**Protein content of adult mouse brain cryosections (total input lysate) (rows 1–461 of 5993)**

Whole brains from adult male C57BL/6J mice were flash-frozen, cut into 30 µm cryosections, UV-irradiated at 254 nm and lysed in a denaturing lithium dodecyl sulfate buffer. This lysate is the input taken before RNA interactome capture, the step that pulls down poly(A) RNA with its crosslinked proteins, so it reflects the total brain proteome. Each sample pooled material from two mice, and proteins were quantified with TMT10 isobaric labelling.

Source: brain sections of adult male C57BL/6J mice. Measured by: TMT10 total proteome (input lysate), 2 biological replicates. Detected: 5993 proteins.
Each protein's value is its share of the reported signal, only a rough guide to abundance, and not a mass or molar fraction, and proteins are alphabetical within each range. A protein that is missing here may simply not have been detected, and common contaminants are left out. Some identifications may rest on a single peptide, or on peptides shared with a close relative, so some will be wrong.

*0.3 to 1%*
Aco2 Aconitate hydratase, mitochondrial
Ank2 Ankyrin-2
Atp1a2 Sodium/potassium-transporting ATPase subunit alpha
Atp1a3 Sodium/potassium-transporting ATPase subunit alpha
Atp5a1 ATP synthase subunit alpha
Ckb Creatine kinase B-type
Cltc Clathrin heavy chain
Cnp 2',3'-cyclic-nucleotide 3'-phosphodiesterase
Dync1h1 Cytoplasmic dynein 1 heavy chain 1
Hk1 Hexokinase 1, isoform CRA_f
Hspa8 Heat shock cognate 71 kDa protein
Map1a Microtubule-associated protein 1A
Map1b Microtubule-associated protein 1B
Map2 Microtubule-associated protein
Mbp Myelin basic protein
Nefh Neurofilament heavy polypeptide
Nefl Neurofilament light polypeptide
Nefm Neurofilament 3, medium
Nsf Vesicle-fusing ATPase
Pkm Pyruvate kinase PKM
Plec Plectin
Sptan1 Spectrin alpha chain, non-erythrocytic 1
Sptbn1 Spectrin beta chain, non-erythrocytic 1
Stxbp1 Syntaxin-binding protein 1

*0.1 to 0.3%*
A0A140T8V1 Protein Fabp3-ps1
Acaa2 3-ketoacyl-CoA thiolase, mitochondrial
Acat1 Acetyl-CoA acetyltransferase, mitochondrial
Acly ATP-citrate synthase
Acsl6 Long chain acyl-CoA synthetase 6 isoform 3
Alb Albumin
Aldoc Fructose-bisphosphate aldolase C
Ank3 Ankyrin-3
Ap2m1 AP-2 complex subunit mu
Ap3b2 AP-3 complex subunit beta-2
Atp1a1 Sodium/potassium-transporting ATPase subunit alpha-1
Atp2a2 Calcium-transporting ATPase
Atp2b1 Plasma membrane calcium-transporting ATPase 1
Atp2b2 Calcium-transporting ATPase
Atp2b3 Calcium-transporting ATPase
Atp5c1 ATP synthase subunit gamma
Atp5f1b ATP synthase F(1) complex catalytic subunit beta, mitochondrial
Atp6v1a V-type proton ATPase catalytic subunit A
Bsn Protein bassoon
Cadps Calcium-dependent secretion activator 1
Camk2a Calcium/calmodulin-dependent protein kinase type II subunit alpha
Canx Calnexin
Cct5 T-complex protein 1 subunit epsilon
Cct8 T-complex protein 1 subunit theta
Ckap5 Cytoskeleton-associated protein 5
Ckm Creatine kinase M-type
Ckmt2 Creatine kinase S-type, mitochondrial
Cldn11 Claudin-11
Cntn1 Contactin-1
Crmp1 Dihydropyrimidinase-related protein 1
Cttn Src substrate cortactin
Dbn1 Drebrin
Dlg4 Disks large homolog 4
Dmxl2 DmX-like protein 2
Dnm1 Dynamin-1
Dpp6 Dipeptidyl aminopeptidase-like protein 6
Dpysl2 Dihydropyrimidinase-related protein 2
Dpysl4 Dihydropyrimidinase-related protein 4
Dst Dystonin
Eno1 Alpha-enolase
Eno2 Gamma-enolase
Epb41l1 Band 4.1-like protein 1
Epb41l3 Band 4.1-like protein 3
Erc2 ERC protein 2
Etfa Electron transfer flavoprotein subunit alpha, mitochondrial
Fasn Fatty acid synthase
Fh Fumarate hydratase, mitochondrial
Fscn1 Fascin
Gapdh Glyceraldehyde-3-phosphate dehydrogenase
Gdi1 Rab GDP dissociation inhibitor alpha
Gfap Glial fibrillary acidic protein
Glud1 Glutamate dehydrogenase 1, mitochondrial
Glul Glutamine synthetase
Gnao1 Guanine nucleotide-binding protein G(o) subunit alpha
Got1 Aspartate aminotransferase, cytoplasmic
Got2 Aspartate aminotransferase, mitochondrial
Gpd2 Glycerol-3-phosphate dehydrogenase, mitochondrial
Gpi Glucose-6-phosphate isomerase
Gprin1 G protein-regulated inducer of neurite outgrowth 1
Hadha Trifunctional enzyme subunit alpha, mitochondrial
Hnrnpu Heterogeneous nuclear ribonucleoprotein U
Hsp90aa1 Heat shock protein HSP 90-alpha
Hsp90ab1 Heat shock protein HSP 90-beta
Hsp90b1 Endoplasmin
Hspa4 Heat shock 70 kDa protein 4
Hspa4l Heat shock 70 kDa protein 4L
Hspa5 Endoplasmic reticulum chaperone BiP
Hspa9 Stress-70 protein, mitochondrial
Hspd1 60 kDa heat shock protein, mitochondrial
Hsph1 Heat shock protein 105 kDa
Idh2 Isocitrate dehydrogenase [NADP], mitochondrial
Idh3a Isocitrate dehydrogenase [NAD] subunit alpha, mitochondrial
Immt MICOS complex subunit MIC60
Ina Alpha-internexin
Itpr1 Inositol 1,4,5-trisphosphate-gated calcium channel ITPR1
Ldhb L-lactate dehydrogenase B chain
Lmnb1 Lamin-B1
Lrp1 Low density lipoprotein receptor-related protein 1
Macf1 Microtubule-actin cross-linking factor 1
Map6 Microtubule-associated protein 6
Mb Myoglobin
Mdh1 Malate dehydrogenase, cytoplasmic
Mdh2 Malate dehydrogenase, mitochondrial
Myh10 Myosin-10
Myh6 MCG133649, isoform CRA_a
Myh9 Myosin-9
Myo5a Unconventional myosin-Va
Ncam1 Neural cell adhesion molecule 1
Nckap1 Nck-associated protein 1
Ndufs1 NADH-ubiquinone oxidoreductase 75 kDa subunit, mitochondrial
Npepps Puromycin-sensitive aminopeptidase
Ogdh 2-oxoglutarate dehydrogenase complex component E1
Oxr1 Oxidation resistance protein 1
Pclo Protein piccolo
Pdha1 Pyruvate dehydrogenase E1 component subunit alpha, somatic form, mitochondrial
Pfkm ATP-dependent 6-phosphofructokinase, muscle type
Pfkp ATP-dependent 6-phosphofructokinase
Pgk1 Phosphoglycerate kinase 1
Plp1 Myelin proteolipid protein
Ppia Peptidyl-prolyl cis-trans isomerase A
Prkcg Protein kinase C gamma type
Ptprz1 Receptor-type tyrosine-protein phosphatase zeta
Pygb Glycogen phosphorylase, brain form
Pygm Glycogen phosphorylase, muscle form
Rtn1 Reticulon
Rtn3 Reticulon-3
Rtn4 Reticulon-4
Sept7 Septin-7
Slc12a5 Solute carrier family 12 member 5
Slc1a2 Excitatory amino acid transporter 2
Slc25a4 ADP/ATP translocase 1
Slc4a4 Anion exchange protein
Slc6a11 Sodium- and chloride-dependent GABA transporter 3
Snap25 Synaptosomal-associated protein 25
Snap91 Clathrin coat assembly protein AP180
Sptb Spectrin beta 1
Sptbn2 Protein Sptbn2
Stx1a Syntaxin-1A
Stx1b Syntaxin-1B
Sucla2 Succinate--CoA ligase [ADP-forming] subunit beta, mitochondrial
Syn1 Synapsin-1
Synj1 Synaptojanin-1
Syp Synaptophysin
Tkt Transketolase
Tnr Tenascin-R
Tomm70 Mitochondrial import receptor subunit TOM70
Tpi1 Triosephosphate isomerase
Tppp RIKEN cDNA 2900041A09, isoform CRA_a
Uba1 Ubiquitin-activating enzyme E1, Chr X
Uqcrc2 Cytochrome b-c1 complex subunit 2, mitochondrial
Vdac2 Voltage-dependent anion-selective channel protein 2
Ywhae 14-3-3 protein epsilon

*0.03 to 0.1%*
6430548M08Rik Protein 6430548M08Rik
A0A140T8V3 Protein Vdac3-ps1
Aak1 AP2-associated protein kinase 1
Aars1 Alanine--tRNA ligase, cytoplasmic
Abat 4-aminobutyrate aminotransferase, mitochondrial
Acadl Long-chain-specific acyl-CoA dehydrogenase, mitochondrial
Acadm Medium-chain specific acyl-CoA dehydrogenase, mitochondrial
Acads Short-chain specific acyl-CoA dehydrogenase, mitochondrial
Acadvl Very long-chain specific acyl-CoA dehydrogenase, mitochondrial
Acot7 Cytosolic acyl coenzyme A thioester hydrolase
Acsl1 Long-chain-fatty-acid--CoA ligase 1
Actc1 Actin, alpha cardiac muscle 1
Actn1 Alpha actinin 1a
Actn4 Alpha-actinin-4
Add1 Alpha-adducin
Add2 Beta-adducin
Afg3l2 Mitochondrial inner membrane m-AAA protease component AFG3L2
Agl Protein Agl
Ahcyl1 S-adenosylhomocysteine hydrolase-like protein 1
Akap12 A-kinase anchor protein 12
Alcam CD166 antigen
Aldh1l1 Cytosolic 10-formyltetrahydrofolate dehydrogenase
Aldh5a1 Aldhehyde dehydrogenase family 5, subfamily A1
Aldh6a1 Methylmalonate-semialdehyde/malonate-semialdehyde dehydrogenase [acylating], mitochondrial
Amph Amphiphysin
Ank1 Ankyrin-1
Anxa5 Annexin A5
Anxa6 Annexin
Ap2a1 AP-2 complex subunit alpha-1
Ap2a2 AP-2 complex subunit alpha-2
Ap2b1 AP-2 complex subunit beta
Aqp4 Aquaporin 4, isoform CRA_a
Arhgdia Rho GDP-dissociation inhibitor 1
Arpc1a Actin-related protein 2/3 complex subunit 1A
Arpc2 Actin-related protein 2/3 complex subunit 2
Asrgl1 Isoaspartyl peptidase/L-asparaginase
Atp1b1 Sodium/potassium-transporting ATPase subunit beta-1
Atp1b2 Sodium/potassium-transporting ATPase subunit beta-2
Atp2b4 Calcium-transporting ATPase
Atp5f1 ATP synthase F(0) complex subunit B1, mitochondrial
Atp6v0a1 V-type proton ATPase subunit a
Atp6v0d1 V-type proton ATPase subunit d 1
Atp6v1b2 V-type proton ATPase subunit B, brain isoform
Atp6v1c1 V-type proton ATPase subunit C 1
Atp8a1 Phospholipid-transporting ATPase IA
Bcan Brevican core protein
Bin1 Myc box-dependent-interacting protein 1
C1qbp Complement component 1 Q subcomponent-binding protein, mitochondrial
C3 Complement C3
Ca2 Carbonic anhydrase 2
Cacna2d1 Voltage-dependent calcium channel subunit alpha-2/delta-1
Cadm3 Cell adhesion molecule 3
Calm1 Calmodulin
Calr Calreticulin
Camk2b Calcium/calmodulin-dependent protein kinase type II subunit beta
Cand1 Cullin-associated NEDD8-dissociated protein 1
Cap1 Adenylyl cyclase-associated protein 1
Cap2 Adenylyl cyclase-associated protein 2
Cct2 T-complex protein 1 subunit beta
Cct3 T-complex protein 1 subunit gamma
Cct4 T-complex protein 1 subunit delta
Cct7 T-complex protein 1 subunit eta
Cdc42bpb Serine/threonine-protein kinase MRCK beta
Cep170 Centrosomal protein of 170 kDa
Cfl1 Cofilin-1
Ckmt1 Creatine kinase U-type, mitochondrial
Clasp2 CLIP-associating protein 2
Clip2 CAP-Gly domain-containing linker protein 2
Cntnap1 Contactin-associated protein 1
Cntnap2 Contactin-associated protein-like 2
Copa Coatomer subunit alpha
Coro1a Coronin-1A
Coro1c Coronin-1C
Cox4i1 Cytochrome c oxidase subunit 4 isoform 1, mitochondrial
Cpne6 Copine-6
Crat Carnitine O-acetyltransferase
Crym Ketimine reductase mu-crystallin
Cs Citrate synthase, mitochondrial
Csde1 Cold shock domain-containing protein E1
Cse1l Exportin-2
Csrp1 Cysteine and glycine-rich protein 1
Ctnna2 Catenin alpha-2
Cycs Cytochrome c, somatic
Cyfip2 Cytoplasmic FMR1-interacting protein 2
D3YVN7 Elongation factor Tu
Dars1 Aspartate--tRNA ligase, cytoplasmic
Dctn1 Dynactin subunit 1
Ddb1 DNA damage-binding protein 1
Dhx9 ATP-dependent RNA helicase A
Dip2b Disco-interacting protein 2 homolog B
Dlat Dihydrolipoyllysine-residue acetyltransferase component of pyruvate dehydrogenase complex, mitochondrial
Dld Dihydrolipoyl dehydrogenase, mitochondrial
Dlg1 Disks large homolog 1
Dlg2 Disks large homolog 2
Dlst Dihydrolipoyllysine-residue succinyltransferase component of 2-oxoglutarate dehydrogenase complex, mitochondrial
Dnajc6 Auxilin
Dnm1l Dynamin-1-like protein
Dpp10 Inactive dipeptidyl peptidase 10
Dpysl3 Dihydropyrimidinase-related protein 3
Dpysl5 Dihydropyrimidinase-related protein 5
Dstn Destrin
Echs1 Enoyl-CoA hydratase, mitochondrial
Eea1 Early endosome antigen 1
Eef1a2 Elongation factor 1-alpha 2
Eef2 Elongation factor 2
Eif3a Eukaryotic translation initiation factor 3 subunit A
Eif3c Eukaryotic translation initiation factor 3 subunit C
Epb41l2 Band 4.1-like protein 2
Eprs1 Bifunctional glutamate/proline--tRNA ligase
Etfb Electron transfer flavoprotein subunit beta
Etfdh Electron transfer flavoprotein-ubiquinone oxidoreductase, mitochondrial
Fabp5 Fatty acid-binding protein 5
Farsb Phenylalanine--tRNA ligase beta subunit
Flna Filamin, alpha
Flnb Filamin-B
Flnc Filamin-C
Flot2 Flotillin 2, isoform CRA_a
Gad1 Glutamate decarboxylase 1
Gad2 Glutamate decarboxylase 2
Gars1 Glycine--tRNA ligase
Gatd3 Glutamine amidotransferase-like class 1 domain-containing protein 3, mitochondrial
Gda Guanine deaminase
Gja1 Gap junction alpha-1 protein
Gmps GMP synthase [glutamine-hydrolyzing]
Gnaz Guanine nucleotide-binding protein G(z) subunit alpha
Gphn Gephyrin
Gpm6a Neuronal membrane glycoprotein M6-a
Gpr158 Metabotropic glycine receptor
Gria2 Glutamate receptor 2
Grin1 Glutamate receptor ionotropic, NMDA 1
Grm3 Metabotropic glutamate receptor 3
Gsn Gelsolin
H1-5 Histone H1.5
H2bc14 Histone H2B
Hadhb Trifunctional enzyme subunit beta, mitochondrial
Hapln1 Hyaluronan and proteoglycan link protein 1
Hbbt1 Beta-globin
Hnrnpa2b1 Heterogeneous nuclear ribonucleoproteins A2/B1
Hnrnpa3 Heterogeneous nuclear ribonucleoprotein A3
Hnrnpc Heterogeneous nuclear ribonucleoproteins C1/C2
Hnrnpl Heterogeneous nuclear ribonucleoprotein L
Hnrnpll Heterogeneous nuclear ribonucleoprotein L-like
Hnrnpm Heterogeneous nuclear ribonucleoprotein M
Hspa12a Heat shock 70 kDa protein 12A
Hspg2 Basement membrane-specific heparan sulfate proteoglycan core protein
Htt Huntingtin
Huwe1 E3 ubiquitin-protein ligase HUWE1
Iars1 Isoleucine--tRNA ligase, cytoplasmic
Iars2 Isoleucine--tRNA ligase, mitochondrial
Icam5 Intercellular adhesion molecule 5
Idh3b Isocitrate dehydrogenase
Idh3g Isocitrate dehydrogenase [NAD] subunit gamma 1, mitochondrial
Igsf8 Immunoglobulin superfamily member 8
Iqsec1 IQ motif and SEC7 domain-containing protein 1
Kif1a Kinesin family member 1A
Kif21a Kinesin-like protein KIF21A
Kif5b Kinesin-1 heavy chain
Kif5c Kinesin heavy chain isoform 5C
Kpnb1 Importin subunit beta-1
Lap3 Cytosol aminopeptidase
Lgi1 Leucine-rich glioma-inactivated protein 1
Lrpprc Leucine-rich PPR motif-containing protein, mitochondrial
Lsamp Limbic system-associated membrane protein
Lta4h Leukotriene A-4 hydrolase
Madd MAP kinase-activating death domain protein
Mag Myelin-associated glycoprotein
Maoa Amine oxidase [flavin-containing] A
Map2k1 Dual specificity mitogen-activated protein kinase kinase 1
Map4 Microtubule-associated protein
Mapk1 Mitogen-activated protein kinase 1
Mapt Microtubule-associated protein
Matr3 Matrin 3
Mog Myelin-oligodendrocyte glycoprotein
Mpp2 MAGUK p55 subfamily member 2
Mybpc3 Myosin-binding protein C, cardiac-type
Myh11 Myosin-11
Myl3 Myosin light chain 3
Myo18a Myo18a protein
Myo1d Unconventional myosin-Id
Myo6 Unconventional myosin-VI
Napg Gamma-soluble NSF attachment protein
Nbea Neurobeachin
Ncam2 Neural cell adhesion molecule 2
Ncan Neurocan core protein
Ncdn Neurochondrin
Ncl Nucleolin
Ndufa10 NADH dehydrogenase [ubiquinone] 1 alpha subcomplex subunit 10, mitochondrial
Ndufa9 NADH dehydrogenase [ubiquinone] 1 alpha subcomplex subunit 9, mitochondrial
Ndufs2 NADH dehydrogenase [ubiquinone] iron-sulfur protein 2, mitochondrial
Ndufs3 NADH dehydrogenase [ubiquinone] iron-sulfur protein 3, mitochondrial
Ndufv1 NADH dehydrogenase [ubiquinone] flavoprotein 1, mitochondrial
Negr1 Neuronal growth regulator 1
Nfasc Neurofascin
Nolc1 Nucleolar and coiled-body phosphoprotein 1
Nptn Neuroplastin
Nrcam Neuronal cell adhesion molecule
Nrxn1 Neurexin-1
Omg Oligodendrocyte myelin glycoprotein
Opa1 Dynamin-like GTPase OPA1, mitochondrial
Oxct1 Succinyl-CoA:3-ketoacid coenzyme A transferase 1, mitochondrial
Pacs1 Phosphofurin acidic cluster sorting protein 1
Pacsin1 Protein kinase C and casein kinase substrate in neurons protein 1
Pafah1b1 Platelet-activating factor acetylhydrolase IB subunit beta
Pcca Propionyl-CoA carboxylase alpha chain, mitochondrial
Pcdh1 Protein Pcdh1
Pcx Pyruvate carboxylase
Pdcd6ip Programmed cell death 6-interacting protein
Pde2a cGMP-dependent 3',5'-cyclic phosphodiesterase
Pdhb Pyruvate dehydrogenase E1 component subunit beta, mitochondrial
Pdhx Pyruvate dehydrogenase protein X component, mitochondrial
Pdia4 Protein disulfide-isomerase A4
Pdxk Pyridoxal kinase
Pgm1 Phosphoglucomutase-1
Pgm2l1 Glucose 1,6-bisphosphate synthase
Phgdh D-3-phosphoglycerate dehydrogenase
Phyhipl Phytanoyl-CoA hydroxylase-interacting protein-like
Pi4ka Phosphatidylinositol 4-kinase alpha
Plcb1 1-phosphatidylinositol 4,5-bisphosphate phosphodiesterase beta-1
Plcl2 Inactive phospholipase C-like protein 2
Ppid Peptidyl-prolyl cis-trans isomerase D
Ppp2r1a Serine/threonine-protein phosphatase 2A 65 kDa regulatory subunit A alpha isoform
Ppp3ca Protein phosphatase 3 catalytic subunit alpha
Prdx2 Peroxiredoxin-2
Prkca Protein kinase C
Prkcb Protein kinase C beta type
Prpf8 Pre-mRNA-processing-splicing factor 8
Psat1 Phosphoserine aminotransferase
Psip1 PC4 and SFRS1-interacting protein
Ptk2b Protein-tyrosine kinase 2-beta
Pzp Pregnancy zone protein
Rab10 Ras-related protein Rab-10
Rab1a Protein Rab1a
Rab1b RAB1B, member RAS oncogene family, isoform CRA_c
Rab3a Ras-related protein Rab-3A
Ranbp2 E3 SUMO-protein ligase RanBP2
Rap1gds1 Rap1 GTPase-GDP dissociation stimulator 1
Rock2 Rho-associated protein kinase
Rpl3 Large ribosomal subunit protein uL3
Rps27a Ubiquitin-ribosomal protein eS31 fusion protein
Ryr2 Ryanodine receptor 2
Samm50 Sorting and assembly machinery component 50 homolog
Sars1 Serine--tRNA ligase, cytoplasmic
Sbf1 Myotubularin-related protein 5
Scamp5 Secretory carrier-associated membrane protein 5
Scn2a Sodium channel protein type 2 subunit alpha
Sdha Succinate dehydrogenase [ubiquinone] flavoprotein subunit, mitochondrial
Sdhb Succinate dehydrogenase [ubiquinone] iron-sulfur subunit, mitochondrial
Septin3 Neuronal-specific septin-3
Septin5 Septin-5
Sfxn3 Sideroflexin-3
Sgip1 SH3-containing GRB2-like protein 3-interacting protein 1
Sirpa Signal-regulatory protein alpha
Slc12a2 Solute carrier family 12 member 2
Slc17a7 Vesicular glutamate transporter 1
Slc1a3 Excitatory amino acid transporter 1
Slc25a11 Mitochondrial 2-oxoglutarate/malate carrier protein
Slc25a12 Electrogenic aspartate/glutamate antiporter SLC25A12, mitochondrial
Slc25a3 MCG10343, isoform CRA_b
Slc32a1 Vesicular inhibitory amino acid transporter
Slc3a2 Amino acid transporter heavy chain SLC3A2
Slc8a2 Sodium/calcium exchanger 2
Snrnp200 U5 small nuclear ribonucleoprotein 200 kDa helicase
Sod2 Superoxide dismutase [Mn], mitochondrial
Srcin1 SRC kinase-signaling inhibitor 1
Srgap3 SLIT-ROBO Rho GTPase-activating protein 3
Srl Sarcalumenin
Srsf1 Serine/arginine-rich-splicing factor 1
Ssb Lupus La protein homolog
Stip1 Stress-induced-phosphoprotein 1
Suclg1 Succinate--CoA ligase [ADP/GDP-forming] subunit alpha, mitochondrial
Sv2a Synaptic vesicle glycoprotein 2A
Syne1 Nesprin-1
Syngap1 Ras/Rap GTPase-activating protein SynGAP
Syt1 Synaptotagmin I
Syt2 Synaptotagmin II
Tcp1 T-complex protein 1 subunit alpha
Tln1 Talin-1
Tln2 Talin-2
Tpm1 Tropomyosin alpha-1 chain
Tpp2 Tripeptidyl-peptidase 2
Tpr Nucleoprotein TPR
Tuba4a Tubulin alpha-4A chain
Tubb3 Tubulin beta-3 chain
Ubr4 E3 ubiquitin-protein ligase UBR4
Uchl1 Ubiquitin carboxyl-terminal hydrolase isozyme L1
Ugp2 UTP--glucose-1-phosphate uridylyltransferase
Uqcrc1 Cytochrome b-c1 complex subunit 1, mitochondrial
Uso1 General vesicular transport factor p115
Usp5 Ubiquitin carboxyl-terminal hydrolase 5
Usp7 Ubiquitin carboxyl-terminal hydrolase 7
Usp9x Ubiquitin carboxyl-terminal hydrolase 9X
Vars Valine--tRNA ligase
Vcan Versican core protein
Vcl Vinculin
Vcp Transitional endoplasmic reticulum ATPase
Vdac1 Non-selective voltage-gated ion channel VDAC1
Vim Vimentin
Vps13c Intermembrane lipid transfer protein VPS13C
Vps35 Vacuolar protein sorting 35, isoform CRA_a
Vwa8 von Willebrand factor A domain-containing protein 8
Wdr1 WD repeat-containing protein 1
Wdr37 WD repeat-containing protein 37
Wdr7 WD repeat-containing protein 7
Ywhag 14-3-3 protein gamma
Ywhaz 14-3-3 protein zeta/delta

Neuronal cytoskeleton and synaptic machinery dominate: spectrins, Map2, Map1a and Map1b, all three neurofilament chains, Stxbp1, Syn1, Bassoon and Piccolo. Myelin proteins (Mbp, Plp1, Cnp, Cldn11) and the astrocytic glutamate transporter Slc1a2 are also prominent. The values are summed reporter signals, which favour very large proteins such as spectrins and dynein heavy chain.